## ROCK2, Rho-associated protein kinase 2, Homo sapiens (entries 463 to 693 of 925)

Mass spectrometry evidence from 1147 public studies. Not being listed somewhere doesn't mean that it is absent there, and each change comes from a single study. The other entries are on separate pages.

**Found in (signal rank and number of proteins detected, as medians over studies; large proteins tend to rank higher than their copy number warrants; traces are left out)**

- MelJuSo cells — no. 1900 of 5000 (2 studies, 1100 to 2700)
- skeletal muscle fibers — no. 1300 of 2400 (3 studies, 640 to 2200)
- LNCaP cells — no. 2200 of 6300 (5 studies, 1800 to 3600)
- intestinal organoid monolayers (Homo sapiens with microbial community) — no. 2200 of 6300 (1 study)
- macrophages — no. 1700 of 3900 (1 study)
- interventricular septum — no. 2000 of 5400 (1 study)
- SUIT-2 cells — no. 1300 of 2300 (2 studies)
- kidney tubules — no. 1900 of 5000 (1 study)
- SCC61 cells — no. 1600 of 3300 (1 study)
- hCMEC/D3 cells — no. 2000 of 5500 (2 studies, 1500 to 2500)
- astrocytes — no. 1700 of 4000 (3 studies, 1500 to 1900)
- HEK293A cells — no. 1800 of 4400 (1 study)
- WM-266-4 cells — no. 1400 of 2500 (1 study)
- podocytes — no. 1400 of 2700 (2 studies, 1400 to 1500)
- HEK293 cells — no. 2300 of 6700 (38 studies, middle half 1700 to 2800)
- iPSC-derived cardiomyocytes — no. 2200 of 6200 (5 studies, 1600 to 3700)
- HEK293T cells — no. 2100 of 5700 (37 studies, middle half 1100 to 2400)
- astrocytes (Homo sapiens with Human immunodeficiency virus 1 with Severe acute respiratory syndrome coronavirus 2) — no. 2100 of 5600 (1 study)
- C-28/I2 cells — no. 1700 of 3800 (1 study)
- hESC-derived organoids — no. 2400 of 7200 (1 study)
- MOLM-13 cells — no. 2500 of 7600 (2 studies, 1800 to 3100)
- prostate cancer organoids — no. 2400 of 7100 (1 study)
- RT-112 cells — no. 1400 of 2600 (1 study)
- motor cortex — no. 1600 of 3000 (1 study)
- iPSC-derived cardiac cells — no. 2300 of 6800 (1 study)
- endothelial colony forming cells — no. 2600 of 8300 (1 study)
- IGROV1 cells — no. 2000 of 5200 (1 study)
- PEO1 cells — no. 2200 of 6300 (1 study)
- placental villi — no. 1600 of 3200 (1 study)
- double-positive cells — no. 2100 of 5800 (1 study)
- iPSC-derived astrocytes — no. 2300 of 6800 (4 studies, 1900 to 3500)
- SK-N-BE(2) cells — no. 2300 of 6600 (2 studies, 1700 to 2900)
- myocardium — no. 1500 of 2800 (1 study)
- pancreatic ductal adenocarcinoma xenograft (Homo sapiens with Mus musculus) — no. 1500 of 2800 (1 study)
- SD-1 cells — no. 2200 of 5700 (1 study)
- BT40 cells — no. 1900 of 4600 (1 study)
- ovary — no. 1700 of 3600 (2 studies, 1500 to 1900)
- hepatocyte-like cells — no. 1600 of 3300 (1 study)
- skeletal muscle — no. 1900 of 4200 (5 studies, 840 to 2300)
- olfactory bulb — no. 1600 of 3000 (2 studies, 1400 to 1700)
- KM12C cells — no. 2400 of 6800 (1 study)
- PC-3 and PC-3M cells — no. 1500 of 2600 (1 study)
- ascending colon — no. 1400 of 2300 (1 study)
- hepatocyte spheroids — no. 1700 of 3700 (1 study)
- OKF6/TERT1 cells — no. 1900 of 4100 (1 study)
- lung endothelial cells — no. 2700 of 8500 (1 study)
- HD-MB03 cells — no. 1900 of 4300 (2 studies, 1300 to 2500)
- A431/CCKBR cells — no. 1700 of 3500 (1 study)
- KGN cells — no. 1900 of 4100 (3 studies, 1500 to 2400)
- trophectoderm stem cells — no. 1600 of 3000 (1 study)
- Expi293F cells — no. 1700 of 3400 (1 study)
- ES-2 cells — no. 2000 of 4800 (1 study)
- liver endothelial cells — no. 2700 of 8400 (1 study)
- PL45 cells — no. 1500 of 2500 (1 study)
- Flp-In T-REx 293 cells — no. 2700 of 8300 (1 study)
- medulloblastoma — no. 2600 of 7700 (2 studies, 2400 to 2700)
- cerebral organoids — no. 2300 of 6100 (7 studies, 1200 to 2900)
- Caki-2 cells — no. 1700 of 3300 (1 study)
- PLB-985 cells — no. 2300 of 5900 (1 study)
- HCA2 fibroblasts — no. 1300 of 2000 (1 study)
- SK-HEP-1 cells — no. 1800 of 3600 (1 study)
- iPSC-derived neurons — no. 2600 of 7500 (4 studies, 2300 to 3000)
- high-grade glioma — no. 1800 of 3500 (2 studies, 1400 to 2100)
- skin — no. 1800 of 3700 (7 studies, 1000 to 2900)
- NB1 cells — no. 2800 of 8300 (2 studies, 2200 to 3400)
- skull bone marrow — no. 2000 of 4300 (1 study)
- cardiac endothelial cells — no. 2800 of 8400 (1 study)
- BxPC-3 cells — no. 1800 of 3400 (2 studies)
- cartilage chondrocytes — no. 1700 of 3100 (1 study)
- induced pluripotent stem cells — no. 2700 of 7700 (15 studies, middle half 2200 to 3200)
- medulloblastoma tumor — no. 2800 of 8300 (1 study)
- umbilical vein endothelial cells — no. 2000 of 4100 (6 studies, 160 to 2500)
- anus — no. 1600 of 2600 (1 study)
- HMC3 cells — no. 2800 of 8100 (2 studies, 2100 to 3500)
- Hs 766T cells — no. 1600 of 2700 (1 study)
- prostate — no. 2100 of 4700 (2 studies, 1200 to 3000)
- kidney — no. 2100 of 4500 (3 studies, 1800 to 2300)
- RMG-1 cells — no. 1600 of 2500 (1 study)
- Ramos cells — no. 2300 of 5500 (4 studies, 620 to 3200)
- blood outgrowth endothelial cells — no. 2800 of 8300 (1 study)
- peripheral blood AML blasts — no. 2300 of 5500 (1 study)
- neurons — no. 2400 of 5800 (1 study)
- pheochromocytoma cells — no. 1900 of 3600 (1 study)
- monocytes — no. 1800 of 3400 (2 studies, 1400 to 2300)
- HUVEC-CS cells — no. 2400 of 5900 (1 study)
- adrenal gland — no. 2500 of 6300 (3 studies, 2400 to 2700)
- MOLT-4 cells — no. 2400 of 5600 (2 studies, 2100 to 2600)
- kidney endothelial cells — no. 2900 of 8500 (1 study)
- MKN45 cells — no. 1600 of 2400 (1 study)
- bronchoalveolar lavage fluid — no. 2100 of 4600 (1 study)
- internal thoracic artery endothelial cells — no. 1700 of 3000 (1 study)
- IMR-90 cells — no. 2700 of 7500 (1 study)
- NCI-H292 cells — no. 2400 of 6000 (1 study)
- adipose-derived stem cells — no. 1800 of 3100 (1 study)
- monocyte-derived mature dendritic cells (Homo sapiens with Human alphaherpesvirus 2) — no. 2000 of 3900 (1 study)
- dentate gyrus — no. 2200 of 4900 (1 study)
- HCT-15 cells — no. 2500 of 5900 (2 studies, 1200 to 3700)
- left ventricle myocardium — no. 1600 of 2700 (1 study)
- vertebra — no. 2400 of 5700 (1 study)
- patient-derived glioblastoma cells — no. 2100 of 4100 (1 study)
- MO3.13 cells — no. 1800 of 3200 (1 study)
- N/TERT keratinocytes — no. 2200 of 4700 (1 study)
- brain endothelial cells — no. 3000 of 8500 (1 study)
- MV4-11 cells — no. 2600 of 6700 (5 studies, 1500 to 3100)
- brain organoids (Homo sapiens with Oropouche virus) — no. 2300 of 5200 (1 study)
- SCaBER cells — no. 2400 of 5400 (1 study)
- OVCAR-3 cells — no. 3000 of 8700 (2 studies, 2700 to 3300)
- LGG275 astrocytoma cells — no. 2400 of 5300 (1 study)
- MM.1S cells — no. 2600 of 6400 (6 studies, 1600 to 2900)
- carotid artery — no. 1500 of 2200 (1 study)
- SK-MEL-2 cells — no. 2600 of 6600 (1 study)
- stem cell-derived cerebral organoids — no. 2400 of 5600 (1 study)
- olfactory neuroepithelial cells — no. 1800 of 2900 (1 study)
- anterior lens capsule — no. 2400 of 5500 (1 study)
- H1944 cells — no. 1700 of 2700 (1 study)
- breast cell lines — no. 1600 of 2300 (1 study)
- blood neutrophils — no. 2100 of 3900 (8 studies, middle half 870 to 2700)
- mature monocyte-derived dendritic cells (Homo sapiens with human herpesvirus 2) — no. 2100 of 3800 (1 study)
- hepatocytes — no. 2400 of 5100 (3 studies, 2300 to 3200)
- epithelium overlying fibroblastic foci — no. 1700 of 2500 (1 study)
- VCaP cells — no. 2700 of 6300 (2 studies, 1700 to 3700)
- leukemic stem/progenitor cells — no. 3000 of 7800 (1 study)
- A431 cells — no. 3000 of 8000 (2 studies, 1900 to 4200)
- OV231 cells — no. 2900 of 7200 (1 study)
- Calu-3 cells — no. 2900 of 7400 (2 studies, 2700 to 3100)
- CHLA-266 cells — no. 1800 of 2700 (1 study)
- monocyte-derived macrophages — no. 2600 of 5700 (4 studies, 2400 to 3500)
- T2 cells — no. 2300 of 4700 (1 study)
- skull — no. 2200 of 4200 (2 studies, 2100 to 2300)
- OVSAHO cells — no. 2400 of 5000 (1 study)
- monocyte-derived mature dendritic cells — no. 2100 of 3800 (1 study)
- teratoma — no. 2000 of 3400 (1 study)
- medulla oblongata — no. 1900 of 2900 (1 study)
- granulosa cells — no. 2500 of 5200 (2 studies, 1900 to 3100)
- BE(2)-C cells — no. 2600 of 5400 (2 studies, 1600 to 3500)
- NIH:OVCAR-3 cells — no. 2400 of 4900 (1 study)
- limbal epithelial stem cells — no. 2200 of 4100 (1 study)
- EGI-1 cells — no. 2700 of 5800 (1 study)
- Patu-T cells — no. 1800 of 2800 (1 study)
- KM12SM cells — no. 2900 of 6700 (1 study)
- WPMY-1 cells — no. 1900 of 3100 (1 study)
- monocyte-derived mature dendritic cells (Homo sapiens with Human alphaherpesvirus 1) — no. 2200 of 3900 (1 study)
- pancreas — no. 2800 of 6200 (3 studies, 1400 to 3000)
- T-REx-293 cells — no. 3000 of 7100 (2 studies, 2300 to 3600)
- SU-DIPGXIII cells — no. 1800 of 2600 (1 study)
- SQ20B cells — no. 2000 of 3200 (1 study)
- cardiac fibroblasts — no. 2000 of 3200 (2 studies, 1600 to 2400)
- pelvis — no. 2600 of 5400 (1 study)
- liver — no. 2500 of 4800 (16 studies, middle half 1900 to 2700)
- NLF cells — no. 2100 of 3600 (1 study)
- AGS cells — no. 2600 of 5300 (3 studies, 2300 to 3000)
- jejunal enteroids — no. 3000 of 6700 (1 study)
- nasal epithelium ALI culture (Homo sapiens with Severe acute respiratory syndrome coronavirus 2) — no. 2400 of 4300 (1 study)
- 3D bone model — no. 2100 of 3300 (1 study)
- mobilized peripheral blood CD34+ cells — no. 3300 of 8300 (1 study)
- pancreatic cancer cell lines — no. 2200 of 3500 (1 study)
- iPSC-derived dopaminergic neurons — no. 3400 of 8800 (1 study)
- cytotrophoblast progenitor cells — no. 2000 of 2900 (1 study)
- D283 Med cells — no. 3600 of 9600 (1 study)
- premotor cortex — no. 2200 of 3700 (1 study)
- prostate cancer cells — no. 3300 of 8400 (2 studies, 3100 to 3600)
- nasal epithelium ALI culture — no. 2400 of 4300 (1 study)
- cardiac microtissues — no. 1900 of 2800 (1 study)
- H1975 cells — no. 2000 of 3000 (1 study)
- JeKo-1 cells — no. 2700 of 5500 (1 study)
- tonsil — no. 2200 of 3600 (2 studies, 1400 to 3100)
- HMEC-1 cells — no. 2100 of 3300 (1 study)
- hepatic progenitor cells — no. 2200 of 3400 (1 study)
- pelvis bone marrow — no. 2800 of 5500 (1 study)
- SK-MEL-239 cells — no. 2600 of 4700 (1 study)
- peripheral blood leukemia cells — no. 2800 of 5600 (3 studies, 2700 to 3100)
- low-density neutrophils — no. 2100 of 3100 (1 study)
- RPMI-8226 cells — no. 3000 of 6200 (2 studies, 2900 to 3000)
- naive T cells — no. 2800 of 5400 (1 study)
- NBL-S cells — no. 2400 of 3900 (1 study)
- pluripotent stem cells — no. 2900 of 5600 (1 study)
- JSQ-3 cells — no. 2200 of 3300 (1 study)
- vertebra bone marrow — no. 2800 of 5400 (1 study)
- aortic valve — no. 2400 of 3800 (1 study)
- olfactory mucosa — no. 2200 of 3300 (1 study)
- mammary xenograft tumor (Homo sapiens with Mus musculus) — no. 3400 of 8100 (1 study)
- HEK293T cells (Homo sapiens with Severe acute respiratory syndrome coronavirus 2) — no. 2800 of 5200 (1 study)
- HGEK-16 gingival keratinocytes — no. 2100 of 3100 (1 study)
- QH cells — no. 2300 of 3500 (1 study)
- HEK293 Flp-In cells — no. 3600 of 8400 (1 study)
- stem cell-derived islets — no. 2700 of 4700 (1 study)
- iPSC-derived macrophages — no. 2900 of 5300 (3 studies, 1300 to 2900)
- CD4+CCR6+ T cells — no. 2800 of 5000 (1 study)
- craniopharyngioma — no. 2400 of 3600 (1 study)
- brainstem — no. 2500 of 4000 (1 study)
- MEG-01 cells — no. 3400 of 7300 (2 studies, 2600 to 4200)
- HCC1937 cells — no. 2500 of 4100 (1 study)
- epidermis of skin equivalent — no. 2400 of 3700 (1 study)
- HSMM-C3 cells — no. 2600 of 4100 (1 study)
- HGEK-16 gingival keratinocytes (Homo sapiens with Aggregatibacter actinomycetemcomitans) — no. 2300 of 3300 (1 study)
- Merkel cell carcinoma xenograft tumor (Homo sapiens with Mus musculus) — no. 4200 of 11000 (1 study)
- AML blasts — no. 3100 of 5800 (2 studies, 3000 to 3200)
- organotypic epidermis — no. 3400 of 6700 (1 study)
- H4 cells — no. 3000 of 5100 (1 study)
- peripheral blood leukocytes — no. 2600 of 4100 (1 study)
- QBI-293 cells — no. 3500 of 7000 (1 study)
- Flp-In 293 cells — no. 3700 of 7700 (1 study)
- BeWo b30 cells — no. 2700 of 4000 (1 study)
- mature monocyte-derived dendritic cells (Homo sapiens with human herpesvirus 1) — no. 2600 of 3800 (1 study)
- DU145 cells — no. 3400 of 6200 (2 studies, 3000 to 3800)
- 143B cells — no. 2900 of 4500 (1 study)
- jejunal enterocytes — no. 3500 of 6200 (1 study)
- Huh7 xenograft tumor (Homo sapiens with Mus musculus) — no. 2900 of 4400 (1 study)
- DKFZ-BT40 cells — no. 3300 of 5600 (1 study)
- microglia — no. 3800 of 7200 (1 study)
- HMy2.C1R cells — no. 4000 of 7700 (1 study)
- HEL cells — no. 3400 of 5500 (1 study)
- EBC-1 cells — no. 3900 of 7100 (1 study)
- jejunal mucosa — no. 3700 of 6400 (1 study)
- head and neck squamous cell carcinoma tumor — no. 4500 of 9200 (1 study)
- DKFZ-BT66 cells — no. 3500 of 5700 (1 study)
- bile duct — no. 3200 of 4600 (1 study)
- induced hepatocytes — no. 3800 of 5900 (1 study)
- blastocyst — no. 3700 of 5800 (1 study)
- skin tumor — no. 4100 of 6500 (1 study)
- 2-cell embryo — no. 3900 of 6100 (1 study)
- CD8+ CAR-T cells — no. 4000 of 6400 (1 study)
- memory T cells — no. 3800 of 5500 (1 study)
- OPM-2 cells — no. 4600 of 8100 (1 study)
- skin organoid epidermis — no. 4600 of 7100 (1 study)
- LP-1 cells — no. 5400 of 8100 (1 study)

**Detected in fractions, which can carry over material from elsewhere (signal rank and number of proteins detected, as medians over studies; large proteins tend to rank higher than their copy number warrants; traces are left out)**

- cerebral cortex, synaptoneurosomes — no. 200 of 5400 (1 study)
- fibroblasts, organelles (Homo sapiens with Murine respirovirus) — no. 230 of 6700 (1 study)
- fibroblasts, organelles — no. 240 of 6700 (1 study)
- fibroblasts, cytosol — no. 240 of 6100 (1 study)
- fibroblasts, cytosol (Homo sapiens with Murine respirovirus) — no. 240 of 5900 (1 study)